# Mus musculus Ino80b (INO80 complex subunit B)

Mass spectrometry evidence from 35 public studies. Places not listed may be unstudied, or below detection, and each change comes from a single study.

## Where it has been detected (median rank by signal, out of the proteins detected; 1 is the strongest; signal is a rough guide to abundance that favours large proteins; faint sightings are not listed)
  cytotoxic T cells  no. 2200 of 6800 (2 studies, 1800 to 2600)
  forearm bone  no. 2100 of 6400 (1 study)
  immortalized bone marrow-derived macrophages  no. 3100 of 4900 (1 study)
  embryonic stem cells  no. 3700 of 6100 (5 studies, 2600 to 4300)
  hepatoma cells  no. 4500 of 8600 (1 study)
  mIMCD3 cells  no. 3700 of 5400 (1 study)
  Th17 cells  no. 4000 of 6000 (1 study)
  IMG microglial cells  no. 4700 of 8100 (1 study)
  bone marrow inflammatory monocytes  no. 4400 of 6700 (1 study)
  pluripotent stem cells  no. 4500 of 7000 (1 study)
  CD8 T cells  no. 4500 of 6800 (4 studies, 3700 to 5200)
  lymph node T cells  no. 4700 of 7000 (1 study)
  ML-1 cells  no. 4900 of 7100 (1 study)
  blood progenitor cells  no. 5400 of 8300 (1 study)
  thymus  no. 5400 of 8000 (1 study)

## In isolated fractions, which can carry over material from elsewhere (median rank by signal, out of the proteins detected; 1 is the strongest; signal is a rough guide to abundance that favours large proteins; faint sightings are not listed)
  embryonic stem cells, chromatin  no. 1900 of 7900 (1 study)

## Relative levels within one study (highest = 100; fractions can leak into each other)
  fractions of neural stem cells: nucleus 100, cytosol 47, whole 30

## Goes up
  Myc knockout vs control [splenic follicular B cells from mice, sorted and activated in culture with anti-IgM and IL-4 for 24 h]: 2.3-fold (n=3)
  activated vs naive [primary B cells from mouse lymph nodes]: 2.7-fold (n=3)
  LPS and IL-4 (24 h) vs naive [CD19+ B cells sorted from lymph nodes of adult C57BL/6 mice]: 1.5-fold (n=3)
  anti-CD40 + IL-4 (40 h) vs naive [B cells purified from lymph nodes of adult C57BL/6 mice]: 2.4-fold (n=3)
  anti-IgM + IL-4 (40 h) vs naive [B cells purified from lymph nodes of adult C57BL/6 mice]: 2-fold (n=3)
  methyl beta-cyclodextrin (24 h) vs vehicle [membrane fraction of bone marrow cells from INR leukemic mice cultured ex vivo]: 1.5-fold (n=3)
  LPS (24 h) vs untreated, in wild type cells [immortalized adult-derived mouse microglial (IMG) cells]: 1.5-fold (n=3)
  hepatocyte-specific Atg7 knockout vs control [cytoplasmic fraction of livers from 3-month-old C57BL/6 mice]: 6.1-fold
  zygotene vs leptotene spermatocytes [sorted male germ cells from mouse testis]: 1.8-fold (n=3)

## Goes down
  TLR9 ligand added vs none, in wild-type B cells stimulated with anti-IgM and anti-CD40 [splenic CD23+ B cells from mice, purified and stimulated in vitro]: 1.3-fold (n=4)
  TLR9 ligand added vs none, in Rock1 knockout B cells stimulated with anti-IgM and anti-CD40 [splenic CD23+ B cells from mice, purified and stimulated in vitro]: 1.5-fold (n=4)
  NMDA-induced chemical LTD vs untreated [primary cortical neurons cultured from E16.5 C57BL/6 mouse embryos]: 1.7-fold (n=4)
  p62 T352A knock-in vs p62 wild type, both with hepatocyte Atg7 knockout [cytoplasmic fraction of livers from 3-month-old C57BL/6 mice]: 6-fold
  IgE, IL-4 and IL-33 vs untreated [cultured primary mouse mast cells]: 1.7-fold (n=4)

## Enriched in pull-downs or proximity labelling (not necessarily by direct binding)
  flow-sorted mitotic chromosomes vs mitotic lysate pellet [mitotic lysate pellet of metaphase-arrested mouse E14Tg2a embryonic stem cells]: 4.3-fold (n=3)
  anti-JARID2 IP vs IgG control IP [immunoprecipitations from nuclear extracts of mouse E14 embryonic stem cells]: quantified only in JARID2 WT (n=3)

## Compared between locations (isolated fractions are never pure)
  nucleus vs whole cell input [mouse neural stem cells]: 3.4-fold higher (n=4)
  nucleus vs cytosol [mouse neural stem cells]: 2.1-fold higher (n=4)

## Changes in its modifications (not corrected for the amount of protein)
  S26 phosphorylation (Q99PT3): insulin (100 nM, 10 min) vs no insulin, in antimycin A-treated cells [mouse 3T3-L1 adipocytes differentiated in culture]: 2.6-fold higher (n=4)
  S370 phosphorylation (Q99PT3): quizartinib (24 h) vs untreated [mouse Ba/F3 cells expressing FLT3-ITD with the insertion in the juxtamembrane domain]: 2-fold higher (n=4)